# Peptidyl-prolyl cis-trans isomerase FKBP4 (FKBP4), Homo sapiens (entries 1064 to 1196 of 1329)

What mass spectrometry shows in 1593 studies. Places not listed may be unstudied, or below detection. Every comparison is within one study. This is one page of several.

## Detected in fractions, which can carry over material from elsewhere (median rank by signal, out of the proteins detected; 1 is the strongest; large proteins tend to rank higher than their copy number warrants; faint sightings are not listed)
• fibroblasts, organelles	rank 1300 of 6700 (1 study)
• SH-SY5Y cells, mitochondria	rank 880 of 3000 (1 study)
• Kelly cells, plasma membrane	rank 960 of 3400 (1 study)
• iPSC-derived astrocytes, extracellular vesicles	rank 1000 of 3600 (1 study)
• iPSC-derived astrocytes, extracellular vesicles (Homo sapiens with JC polyomavirus)	rank 1000 of 3600 (1 study)
• IMR-90 cells, soluble fraction	rank 1400 of 7100 (1 study)
• NCCIT cells, membranes	rank 1000 of 3400 (1 study)
• SK-N-BE(2)-C cells, plasma membrane	rank 1200 of 4900 (1 study)
• HEK293F cells, nucleus	rank 1300 of 5100 (1 study)
• SH-SY5Y cells, plasma membrane	rank 1300 of 4600 (1 study)

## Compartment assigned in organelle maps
• cytosol	U2OS cells, HFFF2 cells, HEK293 cells, SGBS adipocytes, SGBS preadipocytes, THP-1 cells, iNeurons, HaCaT cells, iPSC-CMs, CFBE41o- cells, A549 cells
• cytoplasm	MRC-5 cells, fibroblasts, liver, HCT116 cells

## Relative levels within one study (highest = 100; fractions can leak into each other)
• autonomic ganglia cancer cell lines 100, prostate cancer cell lines 90, breast cancer cell lines 80, endometrium cancer cell lines 68, down to thyroid cancer cells 33
• PC-3 cells 100, RERF-LC-KJ cells 63, ABC-1 cells 28
• MCF7 cells 100, HCC1954 cells 84, SK-BR-3 cells 83, HCC1937 cells 71, down to BT-549 cells 48
• T47D cells 100, HCC1419 cells 97, MCF7 cells 85, BT-20 cells 59, down to MDA-MB-157 cells 41
• SUM185PE cells 100, HCC1937 cells 95, MDA-MB-453 cells 86, BT-549 cells 61, down to MDA-MB-468 cells 43
• induced pluripotent stem cells 100, cortical neurons 46, neural progenitor cells 44
• induced pluripotent stem cells 100, embryoid bodies 46, foreskin fibroblasts 44
• RKO cells 100, HT-29 cells 56, induced pluripotent stem cells 46
• embryonic stem cells 100, embryoid bodies 74, foreskin fibroblasts 56
• embryonic stem cells 100, embryoid bodies 71, foreskin fibroblasts 51
• ACHN cells 100, ECRF24 cells 75, Caki-1 cells 68, Caki-2 cells 53, down to A-498 cells 48
• Kasumi-1 cells 100, KG-1 cells 94, KG-1a cells 92, SIG-M5 cells 61, down to RS4;11 cells 8
• SK-MEL-1 cells 100, A375 cells 46, SH-4 cells 44, SK-MEL-3 cells 35, down to RPMI-7951 cells 27
• RPMI-8402 cells 100, MOLT-16 cells 93, A3 cells 71, Jurkat cells 71, down to SUP-B15 cells 14
• SU.86.86 cells 100, COR-L24 cells 87, KYSE-270 cells 57, TT cells 40
• MIA PaCa-2 cells 100, PL45 cells 95, AsPC-1 cells 50, Hs 766T cells 48
• 2102Ep cells 100, embryonic stem cells 21, foreskin fibroblasts 4
• U2OS cells 100, HCT116 cells 82, HEK293T cells 69, RPE1 cells 28
• PH5CH hepatocytes 100, HuH-1 cells 97, Hep3B cells 96, HuH-6 cells 92, down to SNU-387 cells 28
• MCF7 cells 100, Jurkat cells 58, LPS141 cells 58, NCI-H2030 cells 52, down to SK-MEL-147 cells 24
• MM.1S cells extracellular vesicles 100, H929 cells extracellular vesicles 47, U266 cells extracellular vesicles 34
• Panc 10.05 cells 100, MIA PaCa-2 cells 98, SW1990 cells 96, HPAC cells 88, down to AsPC-1 cells 55
• PH5CM-LTb1 cells 100, PH5CH cells 90, HuH-1 cells 89, Hep3B cells 87, down to SNU-387 cells 25
• NCI-H23 cells culture medium 100, NCI-H1437 cells culture medium 49, NCI-H1975 cells culture medium 36
• CaOV3 cells 100, A2780 cells 60, IGROV1 cells 54, NIH:OVCAR-3 cells 44, down to SK-OV-3 cells 16
• fractions of neural stem cells: cytosol 100, whole 88, nucleus 21
• MOLM-16 cells 100, NOMO-1 cells 62, K562 cells 31
• fractions of HEK293T cells: whole 100, microsomes 70, REEP5-positive ER membrane vesicles 52

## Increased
• 22Rv1 prostate cancer cells vs benign RWPE-1 cells, both in MEM [human 22Rv1 prostate cancer cells vs human RWPE-1 benign prostate epithelial cells]: 2× (n=3)
• NS1 G184R vs NS1 G184 virus (F103/M106 background) [human A549 cells]: 1.8× (n=6)
• EBV infection (2 days) vs uninfected [primary B cells isolated from human peripheral blood and cultured]: 2.4× (n=3)
• EBV infection (4 days) vs uninfected [primary B cells isolated from human peripheral blood and cultured]: 2.4× (n=3)
• EBV infection (7 days) vs uninfected [primary B cells isolated from human peripheral blood and cultured]: 2× (n=3)
• EBV infection (14 days) vs uninfected [primary B cells isolated from human peripheral blood and cultured]: 1.4× (n=3)
• 5 µM sodium arsenite (24 h) vs untreated [human BEAS-2B bronchial epithelial cells]: 1.6× (n=9)
• triple-negative breast tumor vs matched adjacent non-tumor tissue [surgically resected breast tissue from patients with triple-negative breast cancer]: 2.4× (n=9)
• TNFa-mix vs untreated [human Caco-2 cells]: 1.9× (n=6)
• SARS-CoV-2 infection (24 h) vs mock [human Calu-3 cells]: 1.7× (n=3)
• anti-CD3/CD28 activation with IL-2 (24 h) vs unstimulated [human CD8+ T cells isolated from peripheral blood]: 2.4× (n=3)
• subarachnoid hemorrhage vs control [cerebrospinal fluid from human patients]: 3.2× (n=4)
• 48 h after BCR stimulation vs before stimulation [primary chronic lymphocytic leukemia B cells from peripheral blood of patients, cultured ex vivo]: 1.7× (n=6)
• 96 h after BCR stimulation vs before stimulation [primary chronic lymphocytic leukemia B cells from peripheral blood of patients, cultured ex vivo]: 1.9× (n=6)
• Q-VD-OPh vs DMSO vehicle [normal human epidermal keratinocytes cultured from neonatal foreskin]: 1.5× (n=3)
• invasive carcinoma vs FOXJ1-negative epithelium [laser-microdissected epithelial cells from human fallopian tube lesions and high-grade serous carcinoma]: 1.7× (n=6)
• MG132 vs DMSO in cysteine-free medium [human HEK293T cells]: 1.7× (n=4)
• HNF4A DNA-binding domain deletion vs wild type, at day 16 [immature hepatocytes (day 16 of differentiation) derived from human embryonic stem cells]: 2.9× (n=4)
• venetoclax-azacitidine resistant subline vs parental [human HL-60 acute myeloid leukemia cells]: 1.5× (n=4)
• SARS-CoV infection (48 h) vs mock [human Huh7 hepatoma cells]: 1.4× (n=3)
• DMAG-17 (3 days) vs untreated [proliferative early-passage human IMR90 lung fibroblasts]: 1.8× (n=3)
• FAM134A/B/C, TEX264 and CCPG1 quintuple knockout vs wild type [day-12 induced neurons derived from human H9 embryonic stem cells]: 1.4× (n=3)
• CCPG1 loss added to FAM134A/B/C and TEX264 quadruple knockout (quintuple vs quadruple knockout) [day-12 induced neurons derived from human H9 embryonic stem cells]: 1.4× (n=3)
• iPSC 201B7 vs parental dermal fibroblasts [human induced pluripotent stem cells 201B7 vs human dermal fibroblasts HDF1388 in culture]: 5× (n=3)
• aneurysm tissue without thrombus vs control aorta [infrarenal abdominal aorta tissue from human adults]: 2.7× (n=5)
• MYC-CCNT1 modRNA vs mock transfection, 48 h [human pluripotent stem cell-derived 2D cardiomyocytes]: 1.9×
• ATP6V1E1 knockdown vs non-targeting control [lysosomes isolated by Lyso-IP from human K562 CRISPRi cells (total lysosomal extract)]: 1.3× (n=3)
• differentiation day 3 (72 h) vs proliferating myoblasts (day -1) [immortalized human KM155C25 skeletal muscle satellite cells]: 1.4× (n=3)
• differentiation day 4 (96 h) vs proliferating myoblasts (day -1) [immortalized human KM155C25 skeletal muscle satellite cells]: 1.5× (n=3)
• LNCaP prostate cancer cells vs benign RWPE-1 cells, both in MEM [human LNCaP prostate cancer cells vs human RWPE-1 benign prostate epithelial cells]: 1.8× (n=3)
• squamous cell carcinoma vs adenocarcinoma [early-stage non-small cell lung cancer tumours]: 1.4× (n=32)
• large cell carcinoma vs adenocarcinoma [early-stage non-small cell lung cancer tumours]: 1.4× (n=22)
• squamous cell carcinoma vs adenocarcinoma [primary non-small cell lung tumours from patients]: 2.2× (n=24)
• M1 macrophages vs monocytes [monocyte-derived myeloid cells from healthy human blood donors vs monocytes from healthy human blood donors]: 2.3× (n=3)
• M2 macrophages vs monocytes [monocyte-derived myeloid cells from healthy human blood donors vs monocytes from healthy human blood donors]: 2.5× (n=3)
• stimulation (anti-CD3/CD28, IL-12, IL-18, 18 h) vs IL-2 only [IL-2 expanded human MAIT cells isolated from blood and cultured]: 1.8× (n=4)
• CPYPP (10 µM, 24 h) vs untreated [human MDA-MB-435 cells]: 1.7× (n=2)
• acinar cell carcinoma vs normal [formalin-fixed paraffin-embedded pancreas tissue from people]: 1.7× (n=9)
• day 59 duct-like organoids vs day 13 pancreatic progenitors [pancreatic cells differentiated in vitro from human embryonic stem cell line HUES8]: 1.5× (n=3)
• chronic vs acute stimulation at day 8 [in vitro stimulated primary human T cells]: 1.7× (n=3)
• early-onset Alzheimer's disease vs age-matched cognitively unimpaired younger controls [post-mortem middle temporal lobe grey matter from human donors]: 1.6× (n=11)
• etoposide-resistant WERI-ETOR vs parental WERI-RB1 [human WERI-RB1 retinoblastoma cells]: 1.6× (n=5)

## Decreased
• about 31-33 weeks vs about 26 weeks of gestation [albumin-depleted amniotic fluid from pregnant women]: 1.3× (n=7)
• osteogenic induction for 14 days vs growth medium (day 0), mock control cells [human ASC/TERT1 adipose-derived mesenchymal stem cells carrying an empty vector]: 2.8× (n=3)
• osteogenic induction for 14 days vs growth medium (day 0), control shRNA cells [human ASC/TERT1 adipose-derived mesenchymal stem cells carrying a control shRNA vector]: 2.4× (n=3)
• adipogenic differentiation (14 days) vs undifferentiated [human bone marrow-derived mesenchymal stromal cells expanded in culture]: 1.7× (n=5)
• day 25 vs day 0 of differentiation [human cerebral organoids derived from stem cells]: 1.4× (n=4)
• 1% O2 vs 20% O2 for 7 days [primary human coronary artery endothelial cells cultured for 7 days]: 1.6× (n=5)
• cortical organoids (IDMA medium) vs undifferentiated iPSCs [10-week cortical organoids differentiated from human induced pluripotent stem cells vs human induced pluripotent stem cells (UCLiOO017-A-1 line)]: 1.6× (n=3)
• cortical organoids (BrainPhys medium) vs undifferentiated iPSCs [10-week cortical organoids differentiated from human induced pluripotent stem cells vs human induced pluripotent stem cells (UCLiOO017-A-1 line)]: 1.6× (n=3)
• STM METTL3 inhibitor vs DMSO [cultured human cells]: 1.4× (n=4)
• 120 days of differentiation vs undifferentiated stem cells [human neocortex-derived neuroepithelial stem cell cultures]: 2.1× (n=2)
• 3D bioreactor vs 2D plate culture, supermeres [conditioned medium of human DiFi colorectal cancer cells]: 2.3× (n=3)
• embryoid bodies vs iPSCs [embryoid bodies differentiated from human hi12 iPSCs vs human hi12 induced pluripotent stem cells]: 2.2× (n=3)
• embryoid body differentiation vs undifferentiated stem cells [embryoid bodies differentiated from human H9 embryonic stem cells vs human H9 embryonic stem cells]: 1.4× (n=3)
• embryoid body differentiation vs undifferentiated stem cells [embryoid bodies differentiated from human HS980 embryonic stem cells vs human HS980 embryonic stem cells]: 1.4× (n=3)
• YRDC knockdown vs control knockdown, both in high threonine medium [human GSC456 glioblastoma stem cells]: 1.4× (n=4)
• CSC-enriched spheroids in serum-free 3D culture vs adherent parental cells in serum-containing medium [human HCT116 colorectal cancer cells]: 1.5× (n=3)
• MRPS27 knockout vs wild type [human HEK293 cells]: 1.6× (n=4)
• MRPS31 knockout vs wild type [human HEK293 cells]: 2.1× (n=4)
• day 12 of hepatogenic differentiation vs day 0 undifferentiated [human induced pluripotent stem cells undergoing hepatogenic differentiation]: 5.7× (n=4)
• day 12 of HC3X differentiation vs day 0 undifferentiated [human induced pluripotent stem cells undergoing hepatogenic differentiation]: 9.5× (n=4)
• day 20 of HC3X differentiation vs day 0 undifferentiated [human induced pluripotent stem cells undergoing hepatogenic differentiation]: 9.6× (n=4)
• ionizing radiation-induced senescence vs proliferating cells [human hTERT RPE-1 retinal pigment epithelial cells]: 1.6× (n=4)
• induced hepatocytes vs iPSCs, both control [induced hepatocytes differentiated from human iPSCs in culture vs human induced pluripotent stem cells]: 3.5× (n=5)
• Ngn2-induced neurons (18 days) vs hiPSCs [human hiPSC-derived Ngn2-induced neurons vs human hiPSCs]: 1.8× (n=2)
• day 2 vs day 0 of neuronal differentiation [H9 human embryonic stem cells differentiating into induced neurons by NGN2 induction]: 1.7× (n=2)
• day 4 vs day 0 of neuronal differentiation [H9 human embryonic stem cells differentiating into induced neurons by NGN2 induction]: 1.6× (n=2)
• day 6 vs day 0 of neuronal differentiation [H9 human embryonic stem cells differentiating into induced neurons by NGN2 induction]: 1.7× (n=2)
• day 8 vs day 0 of neuronal differentiation [H9 human embryonic stem cells differentiating into induced neurons by NGN2 induction]: 1.5× (n=2); this study has 2 more such comparisons
• 9 days of differentiation vs undifferentiated iPSCs [human iPSC-derived NGN2-induced glial-free excitatory neurons (igNeurons) differentiated from iPSCs]: 1.5× (n=3)
• day 7 of neuronal induction vs undifferentiated iPSCs [human iPSC-derived cells carrying doxycycline-inducible NGN2, cultured feeder-free]: 1.9× (n=3)
• day 14 of neuronal induction vs undifferentiated iPSCs [human iPSC-derived cells carrying doxycycline-inducible NGN2, cultured feeder-free]: 2× (n=3)
• day 60 vs day 5 of maturation, wild type [human iPSC-derived cardiomyocytes]: 3.7× (n=3)
• day 60 vs day 5 of maturation, cTnC D65A mutant [human iPSC-derived cardiomyocytes]: 2.4× (n=3)
• day 17 of differentiation vs day 0 [human induced pluripotent stem cells differentiated into keratinocytes in culture]: 1.7× (n=5)
• passage 0 vs day 17 of differentiation [human induced pluripotent stem cells differentiated into keratinocytes in culture]: 1.5× (n=5)
• day 3 of neuronal differentiation vs undifferentiated iPSCs [human KOLF2.1J iPSCs differentiated into neurons in culture]: 1.7× (n=5)
• day 7 of neuronal differentiation vs undifferentiated iPSCs [human KOLF2.1J iPSCs differentiated into neurons in culture]: 3.9× (n=5)
• day 10 of neuronal differentiation vs undifferentiated iPSCs [human KOLF2.1J iPSCs differentiated into neurons in culture]: 2.8× (n=5)
• day 14 of neuronal differentiation vs undifferentiated iPSCs [human KOLF2.1J iPSCs differentiated into neurons in culture]: 2.3× (n=5); this study has 2 more such comparisons
• day 5 vs day 0 of doxycycline-induced NGN3 differentiation [human NGN3-inducible iPSC-derived neurons (NGN3m line) differentiated in culture]: 3× (n=3)
• day 5 vs day 3 of doxycycline-induced NGN3 differentiation [human NGN3-inducible iPSC-derived neurons (NGN3m line) differentiated in culture]: 2.1× (n=3)
• day 7 of differentiation vs day 0 iPSCs [human Ff-I01 iPSCs differentiated into hepatocyte-like cells in 2D culture]: 2.4× (n=3)
• day 9 of differentiation vs day 0 iPSCs [human Ff-I01 iPSCs differentiated into hepatocyte-like cells in 2D culture]: 2.2× (n=3)
• day 11 of differentiation vs day 0 iPSCs [human Ff-I01 iPSCs differentiated into hepatocyte-like cells in 2D culture]: 2.6× (n=3)
• day 13 of differentiation vs day 0 iPSCs [human Ff-I01 iPSCs differentiated into hepatocyte-like cells in 2D culture]: 2.9× (n=3); this study has 2 more such comparisons
• apical-out suspension culture vs Matrigel culture, both in differentiation medium for 6 days [human jejunal enteroids derived from adult stem cells]: 1.9× (n=4)
• PMA vs untreated, in SNORD127-inactivated cells [human K562 cells with SNORD127 gene inactivated]: 1.7× (n=3)
• PMA vs untreated, in SNORD98-inactivated cells [human K562 cells with SNORD98 gene inactivated]: 1.6× (n=4)
• PMA vs untreated, in SNORD91A-inactivated cells [human K562 cells with SNORD91A gene inactivated]: 1.5× (n=4)
• day 15 of differentiation vs day 0, wild type [human LUHMES cells differentiated towards neurons in culture]: 2.6× (n=3)
• TGF-β1 (10 days) vs untreated [human MCF10A cells]: 1.3× (n=2)